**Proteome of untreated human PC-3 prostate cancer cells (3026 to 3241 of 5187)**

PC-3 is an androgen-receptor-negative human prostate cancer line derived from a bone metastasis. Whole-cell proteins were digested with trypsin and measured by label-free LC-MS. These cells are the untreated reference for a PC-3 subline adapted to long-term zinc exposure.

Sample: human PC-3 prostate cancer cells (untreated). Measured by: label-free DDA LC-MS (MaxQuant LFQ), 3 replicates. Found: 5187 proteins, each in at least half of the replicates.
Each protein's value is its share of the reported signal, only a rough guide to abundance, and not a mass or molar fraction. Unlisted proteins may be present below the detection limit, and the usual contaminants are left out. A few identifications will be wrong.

| gene | description | share (ppm) | seen in |
| --- | --- | --- | --- |
| NDUFB8 | NADH dehydrogenase [ubiquinone] 1 beta subcomplex subunit 8, mitochondrial | 18 | 3/3 |
| EDC3 | Enhancer of mRNA-decapping protein 3 | 18 | 3/3 |
| GPATCH8 | G patch domain-containing protein 8 | 18 | 3/3 |
| THG1L | Probable tRNA(His) guanylyltransferase | 18 | 3/3 |
| PLGRKT | Plasminogen receptor (KT) | 18 | 3/3 |
| VPS52 | Vacuolar protein sorting-associated protein 52 homolog | 18 | 3/3 |
| XRN1 | 5'-3' exoribonuclease 1 | 18 | 3/3 |
| ATM | Serine-protein kinase ATM | 18 | 3/3 |
| BRI3BP | BRI3-binding protein | 18 | 3/3 |
| EXOSC8 | Exosome complex component RRP43 | 18 | 3/3 |
| PEX14 | Peroxisomal membrane protein PEX14 | 17 | 3/3 |
| MRPL22 | Large ribosomal subunit protein uL22m | 17 | 3/3 |
| KIF4A | Chromosome-associated kinesin KIF4A | 17 | 3/3 |
| ERMP1 | Endoplasmic reticulum metallopeptidase 1 | 17 | 3/3 |
| ITPRID2 | Protein ITPRID2 | 17 | 3/3 |
| IPO11 | Importin-11 | 17 | 3/3 |
| SEC24D | Protein transport protein Sec24D | 17 | 3/3 |
| GOPC | Golgi-associated PDZ and coiled-coil motif-containing protein | 17 | 3/3 |
| SNAPC1 | snRNA-activating protein complex subunit 1 | 17 | 3/3 |
| SMNDC1 | Survival of motor neuron-related-splicing factor 30 | 17 | 3/3 |
| KIAA1217 | Sickle tail protein homolog | 17 | 3/3 |
| TAP1 | Antigen peptide transporter 1 | 17 | 3/3 |
| WDR45B | WD repeat domain phosphoinositide-interacting protein 3 | 17 | 3/3 |
| IRF3 | Interferon regulatory factor 3 | 17 | 3/3 |
| ARMC9 | LisH domain-containing protein ARMC9 | 17 | 3/3 |
| TOMM5 | Mitochondrial import receptor subunit TOM5 homolog | 17 | 3/3 |
| CTDP1 | RNA polymerase II subunit A C-terminal domain phosphatase | 17 | 3/3 |
| OXSM | 3-oxoacyl-[acyl-carrier-protein] synthase, mitochondrial | 17 | 3/3 |
| FN3K | Fructosamine-3-kinase | 17 | 3/3 |
| SURF6 | Surfeit locus protein 6 | 17 | 3/3 |
| TRPM4 | Transient receptor potential cation channel subfamily M member 4 | 17 | 3/3 |
| KHDRBS3 | KH domain-containing, RNA-binding, signal transduction-associated protein 3 | 17 | 3/3 |
| ENY2 | Transcription and mRNA export factor ENY2 | 17 | 3/3 |
| SUMF1 | Formylglycine-generating enzyme | 17 | 3/3 |
| NTMT1 | N-terminal Xaa-Pro-Lys N-methyltransferase 1 | 17 | 3/3 |
| TCF20 | Transcription factor 20 | 17 | 3/3 |
| GM2A | Ganglioside GM2 activator | 17 | 3/3 |
| NCOA5 | Nuclear receptor coactivator 5 | 17 | 3/3 |
| CCDC22 | Coiled-coil domain-containing protein 22 | 17 | 3/3 |
| NDC1 | Nucleoporin NDC1 | 17 | 3/3 |
| DNM1 | Dynamin-1 | 17 | 3/3 |
| MFAP1 | Microfibrillar-associated protein 1 | 17 | 3/3 |
| MED16 | Mediator of RNA polymerase II transcription subunit 16 | 17 | 3/3 |
| RIPK2 | Receptor-interacting serine/threonine-protein kinase 2 | 17 | 3/3 |
| UQCC1 | Ubiquinol-cytochrome c reductase complex assembly factor 1 | 17 | 3/3 |
| EXOSC4 | Exosome complex component RRP41 | 17 | 3/3 |
| TXLNG | Gamma-taxilin | 17 | 3/3 |
| TRIM33 | E3 ubiquitin-protein ligase TRIM33 | 17 | 3/3 |
| COG5 | Conserved oligomeric Golgi complex subunit 5 | 17 | 3/3 |
| CDS2 | Phosphatidate cytidylyltransferase 2 | 17 | 3/3 |
| ACP2 | Lysosomal acid phosphatase | 17 | 3/3 |
| METTL3 | N(6)-adenosine-methyltransferase catalytic subunit METTL3 | 17 | 3/3 |
| PPIL3 | Peptidyl-prolyl cis-trans isomerase-like 3 | 17 | 3/3 |
| METAP2 | Methionine aminopeptidase 2 | 17 | 3/3 |
| IBA57 | Iron-sulfur cluster assembly factor IBA57, mitochondrial | 17 | 3/3 |
| CDK5RAP2 | CDK5 regulatory subunit-associated protein 2 | 17 | 3/3 |
| SPINT2 | Kunitz-type protease inhibitor 2 | 17 | 3/3 |
| BCKDHA | 2-oxoisovalerate dehydrogenase subunit alpha, mitochondrial | 17 | 3/3 |
| GON7 | EKC/KEOPS complex subunit GON7 | 17 | 3/3 |
| SPATS2 | Spermatogenesis-associated serine-rich protein 2 | 17 | 3/3 |
| SMC1B | Structural maintenance of chromosomes protein 1B | 17 | 3/3 |
| SMPD4 | Sphingomyelin phosphodiesterase 4 | 17 | 3/3 |
| MDN1 | Midasin | 17 | 3/3 |
| QSOX1 | Sulfhydryl oxidase 1 | 17 | 3/3 |
| MRRF | Ribosome-recycling factor, mitochondrial | 17 | 3/3 |
| FMR1 | Fragile X messenger ribonucleoprotein 1 | 17 | 3/3 |
| TIMM21 | Mitochondrial import inner membrane translocase subunit Tim21 | 17 | 3/3 |
| KIF2A | Kinesin-like protein KIF2A | 17 | 3/3 |
| COIL | Coilin | 17 | 3/3 |
| ESF1 | ESF1 homolog | 17 | 3/3 |
| GOLGA5 | Golgin subfamily A member 5 | 16 | 3/3 |
| DCAF7 | DDB1- and CUL4-associated factor 7 | 16 | 3/3 |
| NDUFB3 | NADH dehydrogenase [ubiquinone] 1 beta subcomplex subunit 3 | 16 | 3/3 |
| PEX3 | Peroxisomal biogenesis factor 3 | 16 | 3/3 |
| TBC1D23 | TBC1 domain family member 23 | 16 | 3/3 |
| WDR48 | WD repeat-containing protein 48 | 16 | 3/3 |
| DPY30 | Protein dpy-30 homolog | 16 | 3/3 |
| TK1 | Thymidine kinase, cytosolic | 16 | 3/3 |
| MRPL58 | Large ribosomal subunit protein mL62 | 16 | 3/3 |
| NDUFB9 | NADH dehydrogenase [ubiquinone] 1 beta subcomplex subunit 9 | 16 | 3/3 |
| MYO18A | Unconventional myosin-XVIIIa | 16 | 3/3 |
| SCPEP1 | Retinoid-inducible serine carboxypeptidase | 16 | 3/3 |
| LUC7L | Putative RNA-binding protein Luc7-like 1 | 16 | 3/3 |
| GCC1 | GRIP and coiled-coil domain-containing protein 1 | 16 | 3/3 |
| NAA20 | N-alpha-acetyltransferase 20 | 16 | 3/3 |
| TMEM165 | Putative divalent cation/proton antiporter TMEM165 | 16 | 3/3 |
| ASPSCR1 | Tether containing UBX domain for GLUT4 | 16 | 3/3 |
| PIP4K2A | Phosphatidylinositol 5-phosphate 4-kinase type-2 alpha | 16 | 3/3 |
| SCAF11 | Protein SCAF11 | 16 | 3/3 |
| MPG | DNA-3-methyladenine glycosylase | 16 | 3/3 |
| PPP3R1 | Calcineurin subunit B type 1 | 16 | 3/3 |
| FNDC3B | Fibronectin type III domain-containing protein 3B | 16 | 3/3 |
| PIGK | GPI-anchor transamidase | 16 | 3/3 |
| RNASEH2A | Ribonuclease H2 subunit A | 16 | 3/3 |
| YTHDC2 | 3'-5' RNA helicase YTHDC2 | 16 | 3/3 |
| NDUFAF3 | NADH dehydrogenase [ubiquinone] 1 alpha subcomplex assembly factor 3 | 16 | 3/3 |
| STC2 | Stanniocalcin-2 | 16 | 3/3 |
| CKS1B | Cyclin-dependent kinases regulatory subunit 1 | 16 | 3/3 |
| ASAP1 | Arf-GAP with SH3 domain, ANK repeat and PH domain-containing protein 1 | 16 | 3/3 |
| FAM210A | Protein FAM210A | 16 | 3/3 |
| MYLK | Myosin light chain kinase, smooth muscle | 16 | 3/3 |
| ARHGAP5 | Rho GTPase-activating protein 5 | 16 | 3/3 |
| SHTN1 | Shootin-1 | 16 | 3/3 |
| NOB1 | RNA-binding protein NOB1 | 16 | 3/3 |
| MRPL21 | Large ribosomal subunit protein bL21m | 16 | 3/3 |
| LLPH | Protein LLP homolog | 16 | 3/3 |
| SSH3 | Protein phosphatase Slingshot homolog 3 | 16 | 3/3 |
| NFIC | Nuclear factor 1 C-type | 16 | 3/3 |
| SLC35B2 | Adenosine 3'-phospho 5'-phosphosulfate transporter 1 | 16 | 3/3 |
| HMGN1 | Non-histone chromosomal protein HMG-14 | 16 | 3/3 |
| PDCL3 | Phosducin-like protein 3 | 16 | 3/3 |
| NSUN5 | 28S rRNA (cytosine-C(5))-methyltransferase | 16 | 3/3 |
| NT5DC1 | 5'-nucleotidase domain-containing protein 1 | 16 | 3/3 |
| RBM33 | RNA-binding protein 33 | 16 | 3/3 |
| SGPP1 | Sphingosine-1-phosphate phosphatase 1 | 16 | 3/3 |
| RLIG1 | RNA ligase 1 | 16 | 2/3 |
| MRPL50 | Large ribosomal subunit protein mL50 | 16 | 3/3 |
| ZCCHC8 | Zinc finger CCHC domain-containing protein 8 | 16 | 3/3 |
| RAB11FIP1 | Rab11 family-interacting protein 1 | 16 | 3/3 |
| RIN1 | Ras and Rab interactor 1 | 16 | 3/3 |
| ANO10 | Anoctamin-10 | 16 | 3/3 |
| PTPN14 | Tyrosine-protein phosphatase non-receptor type 14 | 16 | 3/3 |
| RPRD1A | Regulation of nuclear pre-mRNA domain-containing protein 1A | 16 | 3/3 |
| SACS | Sacsin | 16 | 3/3 |
| MRPS17 | Small ribosomal subunit protein uS17m | 16 | 3/3 |
| FNBP1L | Formin-binding protein 1-like | 16 | 3/3 |
| SRGAP2 | SLIT-ROBO Rho GTPase-activating protein 2 | 16 | 3/3 |
| MED4 | Mediator of RNA polymerase II transcription subunit 4 | 16 | 3/3 |
| EXOSC5 | Exosome complex component RRP46 | 15 | 3/3 |
| AKT1S1 | Proline-rich AKT1 substrate 1 | 15 | 3/3 |
| ATP2B4 | Plasma membrane calcium-transporting ATPase 4 | 15 | 3/3 |
| RAB9A | Ras-related protein Rab-9A | 15 | 3/3 |
| SHC1 | SHC-transforming protein 1 | 15 | 3/3 |
| TMEM30A | Cell cycle control protein 50A | 15 | 3/3 |
| GID8 | Glucose-induced degradation protein 8 homolog | 15 | 3/3 |
| MED1 | Mediator of RNA polymerase II transcription subunit 1 | 15 | 3/3 |
| PTGR2 | Prostaglandin reductase 2 | 15 | 3/3 |
| NGDN | Neuroguidin | 15 | 3/3 |
| TCEAL4 | Transcription elongation factor A protein-like 4 | 15 | 3/3 |
| STAMBP | STAM-binding protein | 15 | 3/3 |
| ERCC6L | DNA excision repair protein ERCC-6-like | 15 | 3/3 |
| GALK2 | N-acetylgalactosamine kinase | 15 | 3/3 |
| TPRKB | EKC/KEOPS complex subunit TPRKB | 15 | 3/3 |
| CTTNBP2NL | CTTNBP2 N-terminal-like protein | 15 | 3/3 |
| BAIAP2 | BAR/IMD domain-containing adapter protein 2 | 15 | 3/3 |
| RBM34 | RNA-binding protein 34 | 15 | 3/3 |
| MCAT | Malonyl-CoA-acyl carrier protein transacylase, mitochondrial | 15 | 3/3 |
| NEDD1 | Protein NEDD1 | 15 | 3/3 |
| DOHH | Deoxyhypusine hydroxylase | 15 | 3/3 |
| H2AC6/H2AC25/H2AC4 | Histone H2A type 1-C | 15 | 2/3 |
| ATG5 | Autophagy protein 5 | 15 | 3/3 |
| AFF4 | AF4/FMR2 family member 4 | 15 | 3/3 |
| ATAD1 | Outer mitochondrial transmembrane helix translocase | 15 | 3/3 |
| WNK1 | Serine/threonine-protein kinase WNK1 | 15 | 3/3 |
| VPS37B | Vacuolar protein sorting-associated protein 37B | 15 | 3/3 |
| WDR55 | WD repeat-containing protein 55 | 15 | 3/3 |
| ZNF787 | Zinc finger protein 787 | 15 | 3/3 |
| TAF15 | TATA-binding protein-associated factor 2N | 15 | 3/3 |
| ERLIN1 | Erlin-1 | 15 | 3/3 |
| PTPN12 | Tyrosine-protein phosphatase non-receptor type 12 | 15 | 3/3 |
| CHCHD4 | Mitochondrial intermembrane space import and assembly protein 40 | 15 | 3/3 |
| MKRN2 | E3 ubiquitin-protein ligase makorin-2 | 15 | 3/3 |
| TRIM56 | E3 ubiquitin-protein ligase TRIM56 | 15 | 3/3 |
| STK39 | STE20/SPS1-related proline-alanine-rich protein kinase | 15 | 3/3 |
| PLS1 | Plastin-1 | 15 | 3/3 |
| SLC25A17 | Peroxisomal membrane protein PMP34 | 15 | 3/3 |
| PPP1R12C | Protein phosphatase 1 regulatory subunit 12C | 15 | 3/3 |
| NCBP2 | Nuclear cap-binding protein subunit 2 | 15 | 3/3 |
| CHUK | Inhibitor of nuclear factor kappa-B kinase subunit alpha | 15 | 3/3 |
| PELO | Protein pelota homolog | 15 | 3/3 |
| NQO2 | Ribosyldihydronicotinamide dehydrogenase [quinone] | 15 | 3/3 |
| LRPAP1 | Alpha-2-macroglobulin receptor-associated protein | 15 | 3/3 |
| LLGL1 | Lethal(2) giant larvae protein homolog 1 | 15 | 3/3 |
| MRPS15 | Small ribosomal subunit protein uS15m | 15 | 3/3 |
| USP8 | Ubiquitin carboxyl-terminal hydrolase 8 | 15 | 3/3 |
| BAZ1A | Bromodomain adjacent to zinc finger domain protein 1A | 15 | 3/3 |
| CAPS | Calcyphosin | 15 | 3/3 |
| TBC1D17 | TBC1 domain family member 17 | 15 | 3/3 |
| DPM3 | Dolichol-phosphate mannosyltransferase subunit 3 | 15 | 2/3 |
| CCS | Copper chaperone for superoxide dismutase | 15 | 3/3 |
| SDF2 | Stromal cell-derived factor 2 | 15 | 3/3 |
| SOAT1 | Sterol O-acyltransferase 1 | 15 | 3/3 |
| SNX4 | Sorting nexin-4 | 15 | 3/3 |
| NDUFB6 | NADH dehydrogenase [ubiquinone] 1 beta subcomplex subunit 6 | 15 | 3/3 |
| MRPS10 | Small ribosomal subunit protein uS10m | 15 | 3/3 |
| UBR7 | Putative E3 ubiquitin-protein ligase UBR7 | 15 | 3/3 |
| FASTKD5 | FAST kinase domain-containing protein 5, mitochondrial | 15 | 3/3 |
| NF1 | Neurofibromin | 15 | 3/3 |
| EXOSC9 | Exosome complex component RRP45 | 15 | 3/3 |
| MLH1 | DNA mismatch repair protein Mlh1 | 15 | 3/3 |
| UACA | Uveal autoantigen with coiled-coil domains and ankyrin repeats | 15 | 3/3 |
| LIN7C | Protein lin-7 homolog C | 15 | 3/3 |
| SARS2 | Serine--tRNA ligase, mitochondrial | 15 | 3/3 |
| MVB12A | Multivesicular body subunit 12A | 15 | 3/3 |
| UHRF2 | E3 ubiquitin-protein ligase UHRF2 | 15 | 3/3 |
| TNFRSF21 | Tumor necrosis factor receptor superfamily member 21 | 14 | 3/3 |
| DCAF1 | DDB1- and CUL4-associated factor 1 | 14 | 3/3 |
| SPTLC2 | Serine palmitoyltransferase 2 | 14 | 3/3 |
| PCM1 | Pericentriolar material 1 protein | 14 | 3/3 |
| PIK3C3 | Phosphatidylinositol 3-kinase catalytic subunit type 3 | 14 | 3/3 |
| MAGED1 | Melanoma-associated antigen D1 | 14 | 3/3 |
| MRPL18 | Large ribosomal subunit protein uL18m | 14 | 3/3 |
| OXR1 | Oxidation resistance protein 1 | 14 | 3/3 |
| TIMM29 | Mitochondrial import inner membrane translocase subunit Tim29 | 14 | 3/3 |
| EXOC8 | Exocyst complex component 8 | 14 | 3/3 |
| PPHLN1 | Periphilin-1 | 14 | 3/3 |
| DUSP12 | Dual specificity protein phosphatase 12 | 14 | 3/3 |
| ZNF568 | Zinc finger protein 568 | 14 | 3/3 |
| NGEF | Ephexin-1 | 14 | 3/3 |
| RIOX2 | Ribosomal oxygenase 2 | 14 | 3/3 |
| BCAP29 | B-cell receptor-associated protein 29 | 14 | 3/3 |
| PCYOX1L | Prenylcysteine oxidase 1-like | 14 | 3/3 |
| PPP6R1 | Serine/threonine-protein phosphatase 6 regulatory subunit 1 | 14 | 3/3 |
| SELENOH | Selenoprotein H | 14 | 3/3 |
| FBP1 | Fructose-1,6-bisphosphatase 1 | 14 | 3/3 |
| QNG1 | Queuosine 5'-phosphate N-glycosylase/hydrolase | 14 | 3/3 |